## Proteome changes in human Jurkat T cells after 18 hours of activation

Jurkat cells, a human T-cell leukemia line, were activated for 18 hours and compared with unstimulated cells by label-free DIA proteomics. By this stage, activated T cells have moved beyond immediate-early signalling and express later effector, adhesion and receptor proteins.

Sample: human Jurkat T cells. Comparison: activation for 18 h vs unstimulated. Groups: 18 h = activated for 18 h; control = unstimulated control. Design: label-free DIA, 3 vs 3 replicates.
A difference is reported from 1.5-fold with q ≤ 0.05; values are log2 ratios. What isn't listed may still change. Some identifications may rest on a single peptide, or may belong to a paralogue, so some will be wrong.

Of 6449 proteins compared, 249 were higher and 120 lower in “18 h” than in “control”.

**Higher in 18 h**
GZMA (Granzyme A): +3.1, 3/3 agree; TRAV8-2/TRAV8-4 (T cell receptor alpha variable 8-2): +2.7, 3/3 agree; NAB2 (NGFI-A-binding protein 2): +2.5, 3/3 agree; TRAC (T cell receptor alpha chain constant): +2.4, 3/3 agree; GBP5 (Guanylate-binding protein 5): +2.4, 3/3 agree; SLA (Src-like-adapter): +2.3, 3/3 agree; NAB1/NAB2 (NGFI-A-binding protein 1): +2.2, 3/3 agree; TRAJ3 (T cell receptor alpha joining 3): +2.2, 3/3 agree; SARAF (Store-operated calcium entry-associated regulatory factor): +2.1, 3/3 agree; ZNF512 (Zinc finger protein 512): +2.1, 3/3 agree; BACH2 (Transcription regulator protein BACH2): +2.0, 3/3 agree; LGALS1 (Galectin-1): +2.0, 3/3 agree; CD82 (CD82 antigen): +1.9, 3/3 agree; TRBV12-4/TRBV12-3 (T cell receptor beta variable 12-4): +1.7, 3/3 agree; LCP2 (Lymphocyte cytosolic protein 2): +1.7, 3/3 agree; SDCBP (Syntenin-1): +1.7, 3/3 agree; IL16 (Pro-interleukin-16): +1.7, 3/3 agree; ATF7 (Cyclic AMP-dependent transcription factor ATF-7): +1.7, 3/3 agree; ATP5MC1/ATP5MC3/ATP5MC2 (ATP synthase F(0) complex subunit C1, mitochondrial): +1.7, 3/3 agree; DNAJB5 (DnaJ homolog subfamily B member 5): +1.6, 3/3 agree; GORASP2 (Golgi reassembly-stacking protein 2): +1.6, 3/3 agree; JARID2 (Protein Jumonji): +1.5, 3/3 agree; CENPN (Centromere protein N): +1.5, 3/3 agree.
RDH10 (Retinol dehydrogenase 10): +1.5, 3/3 agree; H1-5 (Histone H1.5): +1.4, 3/3 agree; SLC2A3/SLC2A14 (Solute carrier family 2, facilitated glucose transporter member 3): +1.4, 3/3 agree; AFF3 (AF4/FMR2 family member 3): +1.4, 3/3 agree; GATA3 (Trans-acting T-cell-specific transcription factor GATA-3): +1.4, 3/3 agree; TNFAIP3 (Tumor necrosis factor alpha-induced protein 3): +1.4, 3/3 agree; IKZF3 (Zinc finger protein Aiolos): +1.4, 3/3 agree; TMEM258 (Dolichyl-diphosphooligosaccharide--protein glycosyltransferase subunit TMEM258): +1.4, 3/3 agree; H2AC4/H2AC25 (Histone H2A type 1-B/E): +1.4, 3/3 agree; IFNAR2 (Interferon alpha/beta receptor 2): +1.3, 3/3 agree; RGS3 (Regulator of G-protein signaling 3): +1.3, 3/3 agree; OSTM1 (Osteopetrosis-associated transmembrane protein 1): +1.3, 3/3 agree; ZDHHC6 (Palmitoyltransferase ZDHHC6): +1.3, 3/3 agree; TRBC1 (T cell receptor beta constant 1): +1.3, 3/3 agree; ORC1 (Origin recognition complex subunit 1): +1.3, 3/3 agree; H1-4/H1-3/H1-2 (Histone H1.4): +1.3, 3/3 agree; ZBTB9 (Zinc finger and BTB domain-containing protein 9): +1.3, 3/3 agree; SNRPC (U1 small nuclear ribonucleoprotein C): +1.3, 3/3 agree; FIP1L1 (Pre-mRNA 3'-end-processing factor FIP1): +1.3, 3/3 agree; ITK (Tyrosine-protein kinase ITK/TSK): +1.3, 3/3 agree; MASP1 (Mannan-binding lectin serine protease 1): +1.3, 3/3 agree; H1-0 (Histone H1.0): +1.3, 3/3 agree; LIMD2/LIMA1 (LIM domain-containing protein 2): +1.3, 3/3 agree.
JUND (Transcription factor JunD): +1.3, 3/3 agree; FYN (Tyrosine-protein kinase Fyn): +1.3, 3/3 agree; PKIA (cAMP-dependent protein kinase inhibitor alpha): +1.2, 3/3 agree; ITM2A (Integral membrane protein 2A): +1.2, 3/3 agree; PLGRKT (Plasminogen receptor (KT)): +1.2, 3/3 agree; H2AC20/H2AC18 (Histone H2A type 2-C): +1.2, 3/3 agree; PHACTR4 (Phosphatase and actin regulator 4): +1.2, 2/2 agree; IL2RG (Cytokine receptor common subunit gamma): +1.2, 3/3 agree; CKAP2L (Cytoskeleton-associated protein 2-like): +1.2, 3/3 agree; CD6 (T-cell differentiation antigen CD6): +1.1, 3/3 agree; MYADM (Myeloid-associated differentiation marker): +1.1, 3/3 agree; RPL14 (Large ribosomal subunit protein eL14): +1.1, 3/3 agree; DPF3 (Zinc finger protein DPF3): +1.1, 3/3 agree; SLC27A2 (Long-chain fatty acid transport protein 2): +1.1, 3/3 agree; SLAMF6 (SLAM family member 6): +1.1, 3/3 agree; C1R (Complement C1r subcomponent): +1.1, 3/3 agree; KIF23 (Kinesin-like protein KIF23): +1.1, 3/3 agree; CD5 (T-cell surface glycoprotein CD5): +1.1, 3/3 agree; RUNX3 (Runt-related transcription factor 3): +1.1, 3/3 agree; VASP (Vasodilator-stimulated phosphoprotein): +1.0, 3/3 agree; HMGCR (3-hydroxy-3-methylglutaryl-coenzyme A reductase): +1.0, 3/3 agree; CCDC71L (Coiled-coil domain-containing protein 71L): +1.0, 3/3 agree; ZBTB1 (Zinc finger and BTB domain-containing protein 1): +1.0, 3/3 agree.
ADNP2 (Activity-dependent neuroprotector homeobox protein 2): +1.0, 3/3 agree; RLF (Zinc finger protein Rlf): +1.0, 3/3 agree; VMP1 (Vacuole membrane protein 1): +1.0, 3/3 agree; PTPN7 (Tyrosine-protein phosphatase non-receptor type 7): +1.0, 3/3 agree; RPL22L1 (Ribosomal protein eL22-like): +1.0, 3/3 agree; TOMM40 (Mitochondrial import receptor subunit TOM40 homolog): +1.0, 3/3 agree; MMP24OS (Protein MMP24OS): +1.0, 2/2 agree; MKI67 (Proliferation marker protein Ki-67): +1.0, 3/3 agree; RBM28 (RNA-binding protein 28): +1.0, 3/3 agree; ZNF3 (Zinc finger protein 3): +1.0, 3/3 agree; ZNF708/ZNF66 (Zinc finger protein 708): +1.0, 3/3 agree; COX6A1 (Cytochrome c oxidase subunit 6A1, mitochondrial): +0.9, 3/3 agree; PMAIP1 (Phorbol-12-myristate-13-acetate-induced protein 1): +0.9, 3/3 agree; NOTCH1 (Neurogenic locus notch homolog protein 1): +0.9, 3/3 agree; AGAP9/AGAP7P/AGAP6/… (Arf-GAP with GTPase, ANK repeat and PH domain-containing protein 9): +0.9, 3/3 agree; MOB3A (MOB kinase activator 3A): +0.9, 3/3 agree; TDG (G/T mismatch-specific thymine DNA glycosylase): +0.9, 3/3 agree; BAZ1B (Tyrosine-protein kinase BAZ1B): +0.9, 3/3 agree; FN1 (Fibronectin): +0.9, 3/3 agree; DDX31 (ATP-dependent DNA helicase DDX31): +0.9, 3/3 agree; NIP7 (60S ribosome subunit biogenesis protein NIP7 homolog): +0.9, 3/3 agree; SPTY2D1 (Protein SPT2 homolog): +0.9, 3/3 agree; JAK3 (Tyrosine-protein kinase JAK3): +0.9, 3/3 agree.
NFIL3 (Nuclear factor interleukin-3-regulated protein): +0.9, 3/3 agree; ACTBL2 (Beta-actin-like protein 2): +0.9, 3/3 agree; APBB1IP (Amyloid beta A4 precursor protein-binding family B member 1-interacting protein): +0.9, 3/3 agree; UBASH3B (Ubiquitin-associated and SH3 domain-containing protein B): +0.9, 3/3 agree; ADAM10 (Disintegrin and metalloproteinase domain-containing protein 10): +0.9, 3/3 agree; FNDC3A (Fibronectin type-III domain-containing protein 3A): +0.9, 3/3 agree; LPCAT2 (Lysophosphatidylcholine acyltransferase 2): +0.9, 3/3 agree; LRIF1 (Ligand-dependent nuclear receptor-interacting factor 1): +0.9, 3/3 agree; CDCA7 (Cell division cycle-associated protein 7): +0.9, 3/3 agree; ACOT8 (Acyl-coenzyme A thioesterase 8): +0.9, 3/3 agree; NEU1 (Sialidase-1): +0.9, 3/3 agree; CD1C (T-cell surface glycoprotein CD1c): +0.9, 3/3 agree; PRRC1 (Protein PRRC1): +0.9, 3/3 agree; H1-3 (Histone H1.3): +0.9, 3/3 agree; TTC13 (Tetratricopeptide repeat protein 13): +0.9, 3/3 agree; GTPBP4 (GTP-binding protein 4): +0.9, 3/3 agree; SEMA3A (Semaphorin-3A): +0.8, 3/3 agree; PBX2 (Pre-B-cell leukemia transcription factor 2): +0.8, 3/3 agree; AHNAK (Neuroblast differentiation-associated protein AHNAK): +0.8, 3/3 agree; CPSF7 (Cleavage and polyadenylation specificity factor subunit 7): +0.8, 3/3 agree; TAPBPL (Tapasin-related protein): +0.8, 3/3 agree; ERLIN2 (Erlin-2): +0.8, 3/3 agree; IGSF8 (Immunoglobulin superfamily member 8): +0.8, 3/3 agree.
B3GNT2 (N-acetyllactosaminide beta-1,3-N-acetylglucosaminyltransferase 2): +0.8, 3/3 agree; ZFP82 (Zinc finger protein 82 homolog): +0.8, 3/3 agree; DDX3Y (ATP-dependent RNA helicase DDX3Y): +0.8, 3/3 agree; NKRF (NF-kappa-B-repressing factor): +0.8, 3/3 agree; ADARB1 (Double-stranded RNA-specific editase 1): +0.8, 3/3 agree; DHRS7B (Dehydrogenase/reductase SDR family member 7B): +0.8, 3/3 agree; SPN (Leukosialin): +0.8, 3/3 agree; MRPL4 (Large ribosomal subunit protein uL4m): +0.8, 3/3 agree; ALAS1 (5-aminolevulinate synthase, non-specific, mitochondrial): +0.8, 3/3 agree; PTPRCAP (Protein tyrosine phosphatase receptor type C-associated protein): +0.8, 3/3 agree; HP1BP3 (Heterochromatin protein 1-binding protein 3): +0.8, 3/3 agree; REL (Proto-oncogene c-Rel): +0.8, 3/3 agree; PTPRC (Receptor-type tyrosine-protein phosphatase C): +0.8, 3/3 agree; CCDC90B (Coiled-coil domain-containing protein 90B, mitochondrial): +0.8, 3/3 agree; VEZF1 (Vascular endothelial zinc finger 1): +0.8, 3/3 agree; PRKCH (Protein kinase C eta type): +0.8, 3/3 agree; NDUFB7 (NADH dehydrogenase [ubiquinone] 1 beta subcomplex subunit 7): +0.8, 3/3 agree; FDX1 (Adrenodoxin, mitochondrial): +0.8, 3/3 agree; FMNL1 (Formin-like protein 1): +0.8, 3/3 agree; MUS81 (Structure-specific endonuclease subunit MUS81): +0.8, 3/3 agree; HSP90B1 (Endoplasmin): +0.8, 3/3 agree; JAK1 (Tyrosine-protein kinase JAK1): +0.7, 3/3 agree; AMDHD1 (Probable imidazolonepropionase): +0.7, 2/2 agree.
TOX (Thymocyte selection-associated high mobility group box protein TOX): +0.7, 3/3 agree; ALG2 (Alpha-1,3/1,6-mannosyltransferase ALG2): +0.7, 3/3 agree; PSEN1 (Presenilin-1): +0.7, 3/3 agree; RAB4B (Ras-related protein Rab-4B): +0.7, 3/3 agree; ALG5 (Dolichyl-phosphate beta-glucosyltransferase): +0.7, 3/3 agree; NDUFA9 (NADH dehydrogenase [ubiquinone] 1 alpha subcomplex subunit 9, mitochondrial): +0.7, 3/3 agree; ENPP1 (Ectonucleotide pyrophosphatase/phosphodiesterase family member 1): +0.7, 3/3 agree; PRKAB1 (5'-AMP-activated protein kinase subunit beta-1): +0.7, 3/3 agree; MRPS10 (Small ribosomal subunit protein uS10m): +0.7, 3/3 agree; ATAD5 (ATPase family AAA domain-containing protein 5): +0.7, 3/3 agree; PHC1 (Polyhomeotic-like protein 1): +0.7, 3/3 agree; KDM2A (Lysine-specific demethylase 2A): +0.7, 3/3 agree; ZKSCAN1 (Zinc finger protein with KRAB and SCAN domains 1): +0.7, 3/3 agree; FAM111A (Serine protease FAM111A): +0.7, 3/3 agree; MFGE8 (Lactadherin): +0.7, 3/3 agree; SURF4 (Surfeit locus protein 4): +0.7, 3/3 agree; DNAJC1 (DnaJ homolog subfamily C member 1): +0.7, 3/3 agree; RBM22 (Pre-mRNA-splicing factor RBM22): +0.7, 3/3 agree; SCAF4 (SR-related and CTD-associated factor 4): +0.7, 3/3 agree; HLA-A (HLA class I histocompatibility antigen, A alpha chain): +0.7, 3/3 agree; IBA57 (Iron-sulfur cluster assembly factor IBA57, mitochondrial): +0.7, 3/3 agree; SOX4 (Transcription factor SOX-4): +0.7, 3/3 agree; GHDC (GH3 domain-containing protein): +0.7, 3/3 agree.
PTPMT1 (Phosphatidylglycerophosphatase and protein-tyrosine phosphatase 1): +0.7, 3/3 agree; SSR4 (Translocon-associated protein subunit delta): +0.7, 3/3 agree; EPC1 (Enhancer of polycomb homolog 1): +0.7, 3/3 agree; ERLEC1 (Endoplasmic reticulum lectin 1): +0.7, 3/3 agree; CNIH4 (Protein cornichon homolog 4): +0.7, 3/3 agree; TMEM70 (Transmembrane protein 70, mitochondrial): +0.7, 3/3 agree; KIF27 (Kinesin-like protein KIF27): +0.7, 3/3 agree; EVL (Ena/VASP-like protein): +0.7, 3/3 agree; TMED2 (Transmembrane emp24 domain-containing protein 2): +0.7, 3/3 agree; SUN2 (SUN domain-containing protein 2): +0.7, 3/3 agree; TUSC3 (Dolichyl-diphosphooligosaccharide--protein glycosyltransferase subunit TUSC3): +0.7, 3/3 agree; TMED7 (Transmembrane emp24 domain-containing protein 7): +0.7, 3/3 agree; RAB43 (Ras-related protein Rab-43): +0.7, 3/3 agree; RASAL3 (RAS protein activator like-3): +0.7, 3/3 agree; ZNF48 (Zinc finger protein 48): +0.7, 3/3 agree; SQLE (Squalene monooxygenase): +0.7, 3/3 agree; KRR1 (KRR1 small subunit processome component homolog): +0.7, 3/3 agree; ITM2C (Integral membrane protein 2C): +0.7, 3/3 agree; CD28 (T-cell-specific surface glycoprotein CD28): +0.7, 3/3 agree; ROMO1 (Reactive oxygen species modulator 1): +0.7, 3/3 agree; ECE1 (Endothelin-converting enzyme 1): +0.7, 3/3 agree; ATP5MJ (ATP synthase F(0) complex subunit j, mitochondrial): +0.7, 3/3 agree; NIPSNAP1 (Protein NipSnap homolog 1): +0.7, 3/3 agree.
TMED9 (Transmembrane emp24 domain-containing protein 9): +0.7, 3/3 agree; VDAC3 (Non-selective voltage-gated ion channel VDAC3): +0.7, 3/3 agree; MIA2 (Melanoma inhibitory activity protein 2): +0.7, 3/3 agree; NUS1 (Dehydrodolichyl diphosphate synthase complex subunit NUS1): +0.7, 3/3 agree; PPIB (Peptidyl-prolyl cis-trans isomerase B): +0.7, 3/3 agree; PARP4 (Protein mono-ADP-ribosyltransferase PARP4): +0.7, 3/3 agree; ANAPC16 (Anaphase-promoting complex subunit 16): +0.7, 3/3 agree; CCDC59 (Thyroid transcription factor 1-associated protein 26): +0.7, 3/3 agree; SELENOT (Thioredoxin reductase-like selenoprotein T): +0.6, 3/3 agree; ARMCX3 (Armadillo repeat-containing X-linked protein 3): +0.6, 3/3 agree; OS9 (Protein OS-9): +0.6, 3/3 agree; OSBPL3 (Oxysterol-binding protein-related protein 3): +0.6, 3/3 agree; MCL1 (Induced myeloid leukemia cell differentiation protein Mcl-1): +0.6, 3/3 agree; NDUFAB1 (Acyl carrier protein, mitochondrial): +0.6, 3/3 agree; PIGK (GPI-anchor transamidase): +0.6, 3/3 agree; SDF2 (Stromal cell-derived factor 2): +0.6, 3/3 agree; PDK3 ([Pyruvate dehydrogenase (acetyl-transferring)] kinase isozyme 3, mitochondrial): +0.6, 3/3 agree; DIP2B (Disco-interacting protein 2 homolog B): +0.6, 3/3 agree; NCEH1 (Neutral cholesterol ester hydrolase 1): +0.6, 3/3 agree; MTF2 (Metal-response element-binding transcription factor 2): +0.6, 3/3 agree; RAB5A/RAB5C/RAB5B (Ras-related protein Rab-5A): +0.6, 3/3 agree; NFKB2 (Nuclear factor NF-kappa-B p100 subunit): +0.6, 3/3 agree; AK6 (Adenylate kinase isoenzyme 6): +0.6, 3/3 agree.
FLOT1 (Flotillin-1): +0.6, 3/3 agree; RACGAP1 (Rac GTPase-activating protein 1): +0.6, 3/3 agree; ELMOD2 (ELMO domain-containing protein 2): +0.6, 3/3 agree; SACM1L (Phosphatidylinositol-3-phosphatase SAC1): +0.6, 3/3 agree; H6PD (GDH/6PGL endoplasmic bifunctional protein): +0.6, 3/3 agree; PIGX (GPI alpha-1,4-mannosyltransferase I, stabilizing subunit): +0.6, 3/3 agree; CEP57 (Centrosomal protein of 57 kDa): +0.6, 3/3 agree; HNRNPH2 (Heterogeneous nuclear ribonucleoprotein H2): +0.6, 3/3 agree; SEL1L (Protein sel-1 homolog 1): +0.6, 3/3 agree; STAT3 (Signal transducer and activator of transcription 3): +0.6, 3/3 agree; ISOC2 (Isochorismatase domain-containing protein 2): +0.6, 3/3 agree; COX7A2 (Cytochrome c oxidase subunit 7A2, mitochondrial): +0.6, 3/3 agree; ZRSR2P1/ZRSR2 (U2 small nuclear ribonucleoprotein auxiliary factor 35 kDa subunit-related protein 1): +0.6, 3/3 agree; HIBADH (3-hydroxyisobutyrate dehydrogenase, mitochondrial): +0.6, 3/3 agree; CHP1 (Calcineurin B homologous protein 1): +0.6, 3/3 agree; DDX24 (ATP-dependent RNA helicase DDX24): +0.6, 3/3 agree; ABHD5 (1-acylglycerol-3-phosphate O-acyltransferase ABHD5): +0.6, 3/3 agree; CENPL (Centromere protein L): +0.6, 3/3 agree; LENG8 (Leukocyte receptor cluster member 8): +0.6, 3/3 agree; KIF20A (Kinesin-like protein KIF20A): +0.6, 3/3 agree; TRAPPC4 (Trafficking protein particle complex subunit 4): +0.6, 3/3 agree; RPF2 (Ribosome production factor 2 homolog): +0.6, 3/3 agree; ZNF136/ZNF121/ZNF124/… (Zinc finger protein 136): +0.6, 3/3 agree.
ZYX (Zyxin): +0.6, 3/3 agree; MRPL48 (Large ribosomal subunit protein mL48): +0.6, 3/3 agree; PTPRE (Receptor-type tyrosine-protein phosphatase epsilon): +0.6, 3/3 agree; MLF2 (Myeloid leukemia factor 2): +0.6, 3/3 agree; RBM34 (RNA-binding protein 34): +0.6, 3/3 agree; CCNK (Cyclin-K): +0.6, 3/3 agree; TRIM38 (E3 ubiquitin-protein ligase TRIM38): +0.6, 3/3 agree; JUNB (Transcription factor JunB): +0.6, 3/3 agree; SGPL1 (Sphingosine-1-phosphate lyase 1): +0.6, 3/3 agree; FTH1 (Ferritin heavy chain): +0.6, 3/3 agree; UTP11 (Probable U3 small nucleolar RNA-associated protein 11): +0.6, 3/3 agree; RANBP9 (Ran-binding protein 9): +0.6, 3/3 agree; RSU1 (Ras suppressor protein 1): +0.6, 3/3 agree; DHX37 (Probable ATP-dependent RNA helicase DHX37): +0.6, 3/3 agree.

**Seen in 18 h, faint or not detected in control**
TLR2 (Toll-like receptor 2): 3/3 replicates; NR4A1 (Nuclear receptor subfamily 4immunitygroup A member 1): 3/3 replicates; SH2D2A (SH2 domain-containing protein 2A): 3/3 replicates; HSBP1 (Heat shock factor-binding protein 1): 3/3 replicates; ANTXR2 (Anthrax toxin receptor 2): 3/3 replicates.

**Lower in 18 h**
NNMT (Nicotinamide N-methyltransferase): -3.5, 3/3 agree; KCTD16/KCTD8 (BTB/POZ domain-containing protein KCTD16): -1.5, 3/3 agree; SLC12A4 (Solute carrier family 12 member 4): -1.4, 2/2 agree; URM1 (Ubiquitin-related modifier 1): -1.4, 3/3 agree; SIVA1 (Apoptosis regulatory protein Siva): -1.3, 3/3 agree; SLC5A3 (Sodium/myo-inositol cotransporter): -1.3, 2/2 agree; PDCD4 (Programmed cell death protein 4): -1.3, 3/3 agree; GLUL (Glutamine synthetase): -1.3, 3/3 agree; NEO1 (Neogenin): -1.2, 3/3 agree; C19orf12 (Protein C19orf12): -1.2, 3/3 agree; ZYG11B (Protein zyg-11 homolog B): -1.1, 3/3 agree; HNRNPCL3/HNRNPCL1/HNRNPCL4 (Heterogeneous nuclear ribonucleoprotein C-like 3): -1.1, 3/3 agree; CAMK1D (Calcium/calmodulin-dependent protein kinase type 1D): -1.1, 3/3 agree; LAMTOR4 (Ragulator complex protein LAMTOR4): -1.1, 3/3 agree; SLC6A6 (Sodium- and chloride-dependent taurine transporter): -1.1, 3/3 agree; ZBTB8OS (Protein archease): -1.1, 2/2 agree; NKX3-1 (Homeobox protein Nkx-3.1): -1.1, 2/2 agree; TRAT1 (T-cell receptor-associated transmembrane adapter 1): -1.0, 3/3 agree; NOTCH3 (Neurogenic locus notch homolog protein 3): -1.0, 3/3 agree; EEF2K (Eukaryotic elongation factor 2 kinase): -1.0, 3/3 agree; CSTB (Cystatin-B): -1.0, 3/3 agree; IPO8/IPO7 (Importin-8): -1.0, 3/3 agree; B3GALT6 (Beta-1,3-galactosyltransferase 6): -0.9, 3/3 agree; LYSMD1 (LysM and putative peptidoglycan-binding domain-containing protein 1): -0.9, 3/3 agree.
PPCDC (Phosphopantothenoylcysteine decarboxylase): -0.9, 3/3 agree; RNF115 (E3 ubiquitin-protein ligase RNF115): -0.9, 3/3 agree; SLIT1 (Slit homolog 1 protein): -0.9, 3/3 agree; LMO1 (Rhombotin-1): -0.9, 3/3 agree; MFSD1 (Lysosomal dipeptide transporter MFSD1): -0.9, 3/3 agree; MT1F (Metallothionein-1F): -0.9, 3/3 agree; ARPP21 (cAMP-regulated phosphoprotein 21): -0.9, 3/3 agree; VLDLR (Very low-density lipoprotein receptor): -0.9, 3/3 agree; BLTP1 (Bridge-like lipid transfer protein family member 1): -0.9, 3/3 agree; AGO3/AGO1 (Protein argonaute-3): -0.9, 3/3 agree; PLCG2 (1-phosphatidylinositol 4,5-bisphosphate phosphodiesterase gamma-2): -0.9, 3/3 agree; APOL3 (Apolipoprotein L3): -0.9, 3/3 agree; SSH2 (Protein phosphatase Slingshot homolog 2): -0.8, 3/3 agree; RAB37 (Ras-related protein Rab-37): -0.8, 3/3 agree; PGK2 (Phosphoglycerate kinase 2): -0.8, 3/3 agree; SNX18 (Sorting nexin-18): -0.8, 3/3 agree; CDKN2D (Cyclin-dependent kinase 4 inhibitor D): -0.8, 3/3 agree; RESF1 (Retroelement silencing factor 1): -0.8, 3/3 agree; ZNF462 (Zinc finger protein 462): -0.8, 3/3 agree; GAS2 (Growth arrest-specific protein 2): -0.8, 3/3 agree; GZMM (Granzyme M): -0.8, 3/3 agree; EFHD1 (EF-hand domain-containing protein D1): -0.8, 3/3 agree; EXO1 (Exonuclease 1): -0.8, 3/3 agree; FAM117B (Protein FAM117B): -0.8, 3/3 agree.
PTK7 (Inactive tyrosine-protein kinase 7): -0.8, 3/3 agree; AAMDC (Mth938 domain-containing protein): -0.8, 3/3 agree; SYT4 (Synaptotagmin-4): -0.8, 3/3 agree; RXRA (Retinoic acid receptor RXR-alpha): -0.8, 3/3 agree; BNIP3L (BCL2/adenovirus E1B 19 kDa protein-interacting protein 3-like): -0.8, 3/3 agree; UBE2E2 (Ubiquitin-conjugating enzyme E2 E2): -0.8, 3/3 agree; RAP1GAP2 (Rap1 GTPase-activating protein 2): -0.8, 3/3 agree; CDKN1B (Cyclin-dependent kinase inhibitor 1B): -0.8, 3/3 agree; MEX3C (RNA-binding E3 ubiquitin-protein ligase MEX3C): -0.8, 3/3 agree; PFN3 (Profilin-3): -0.8, 3/3 agree; SPATA2 (Spermatogenesis-associated protein 2): -0.8, 3/3 agree; PCBD1 (Pterin-4-alpha-carbinolamine dehydratase): -0.8, 3/3 agree; CARD11 (Caspase recruitment domain-containing protein 11): -0.8, 3/3 agree; PKIG (cAMP-dependent protein kinase inhibitor gamma): -0.8, 3/3 agree; LAIR1 (Leukocyte-associated immunoglobulin-like receptor 1): -0.8, 3/3 agree; TJP2 (Tight junction protein 2): -0.7, 3/3 agree; CEBPB (CCAAT/enhancer-binding protein beta): -0.7, 3/3 agree; BID (BH3-interacting domain death agonist): -0.7, 3/3 agree; C3 (Complement C3): -0.7, 3/3 agree; PSAT1 (Phosphoserine aminotransferase): -0.7, 3/3 agree; MDP1 (Magnesium-dependent phosphatase 1): -0.7, 3/3 agree; IMPA2 (Inositol monophosphatase 2): -0.7, 3/3 agree; POLR2M (DNA-directed RNA polymerase II subunit GRINL1A, isoforms 4/5): -0.7, 3/3 agree; ZEB1 (Zinc finger E-box-binding homeobox 1): -0.7, 3/3 agree.
RGPD4 (RanBP2-like and GRIP domain-containing protein 4): -0.7, 3/3 agree; TMEM87A (Transmembrane protein 87A): -0.7, 3/3 agree; PSPH (Phosphoserine phosphatase): -0.7, 3/3 agree; IQSEC1 (IQ motif and SEC7 domain-containing protein 1): -0.7, 3/3 agree; CTIF (CBP80/20-dependent translation initiation factor): -0.7, 3/3 agree; TACC3 (Transforming acidic coiled-coil-containing protein 3): -0.7, 3/3 agree; PACSIN3 (Protein kinase C and casein kinase substrate in neurons protein 3): -0.7, 3/3 agree; BTBD2 (BTB/POZ domain-containing protein 2): -0.7, 3/3 agree; NANP (N-acylneuraminate-9-phosphatase): -0.6, 3/3 agree; C4A/C4B (Complement C4-A): -0.6, 3/3 agree; PHF23 (PHD finger protein 23): -0.6, 3/3 agree; UBL4A (Ubiquitin-like protein 4A): -0.6, 3/3 agree; TAF1B (TATA box-binding protein-associated factor RNA polymerase I subunit B): -0.6, 3/3 agree; DCTPP1 (dCTP pyrophosphatase 1): -0.6, 3/3 agree; ZNF806 (Zinc finger protein 806): -0.6, 3/3 agree; CCNDBP1 (Cyclin-D1-binding protein 1): -0.6, 3/3 agree; PSMG3 (Proteasome assembly chaperone 3): -0.6, 3/3 agree; SH3BGRL (Adapter SH3BGRL): -0.6, 3/3 agree; LSM1 (U6 snRNA-associated Sm-like protein LSm1): -0.6, 3/3 agree; KCTD12 (BTB/POZ domain-containing protein KCTD12): -0.6, 3/3 agree; FUBP1/FUBP3 (Far upstream element-binding protein 1): -0.6, 3/3 agree; PTPRK (Receptor-type tyrosine-protein phosphatase kappa): -0.6, 3/3 agree; RPE (Ribulose-phosphate 3-epimerase): -0.6, 3/3 agree; COX19 (Cytochrome c oxidase assembly protein COX19): -0.6, 3/3 agree.
MAP1A (Microtubule-associated protein 1A): -0.6, 3/3 agree; PM20D2 (Xaa-Arg dipeptidase): -0.6, 3/3 agree; SCLY (Selenocysteine lyase): -0.6, 3/3 agree; TBCC (Tubulin-specific chaperone C): -0.6, 3/3 agree; SCRN2 (Secernin-2): -0.6, 3/3 agree; IRF2BP2 (Interferon regulatory factor 2-binding protein 2): -0.6, 3/3 agree; DBI (Acyl-CoA-binding protein): -0.6, 3/3 agree; GALT (Galactose-1-phosphate uridylyltransferase): -0.6, 3/3 agree; REPIN1 (DNA-binding protein REPIN1): -0.6, 3/3 agree; TSEN54 (tRNA-splicing endonuclease subunit Sen54): -0.6, 3/3 agree; CGN (Cingulin): -0.6, 3/3 agree; ERICH5 (Glutamate-rich protein 5): -0.6, 3/3 agree; EDRF1 (Erythroid differentiation-related factor 1): -0.6, 3/3 agree; CD7 (T-cell antigen CD7): -0.6, 3/3 agree; XPO6 (Exportin-6): -0.6, 3/3 agree; NUDT5 (ADP-sugar pyrophosphatase): -0.6, 3/3 agree; PSME1 (Proteasome activator complex subunit 1): -0.6, 3/3 agree; CORO1B (Coronin-1B): -0.6, 3/3 agree; UNG (Uracil-DNA glycosylase): -0.6, 3/3 agree; KATNAL1 (Katanin p60 ATPase-containing subunit A-like 1): -0.6, 3/3 agree; PRKRIP1 (PRKR-interacting protein 1): -0.6, 3/3 agree; ATP13A3 (Polyamine-transporting ATPase 13A3): -0.6, 3/3 agree; COPG2/COPG1 (Coatomer subunit gamma-2): -0.6, 3/3 agree; RAD51AP1 (RAD51-associated protein 1): -0.6, 3/3 agree.

Granzyme A, T-cell receptor alpha and beta chains, the adaptor LCP2 (SLP-76), CD82 and galectin-1 rise. NR4A1 and the T-cell-specific adaptor SH2D2A were detected only in activated cells, while the EGR target NAB2 remains strongly elevated. Nicotinamide N-methyltransferase and PDCD4 fall.